flotillin-1-like (XP_017270917.1), Kryptolebias marmoratus

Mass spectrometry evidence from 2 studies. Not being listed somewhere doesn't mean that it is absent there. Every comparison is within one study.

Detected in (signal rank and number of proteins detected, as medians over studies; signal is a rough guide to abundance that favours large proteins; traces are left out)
- forebrain  rank 460 of 1200 (1 study)
- brain  rank 450 of 810 (1 study)
- liver  rank 530 of 800 (1 study)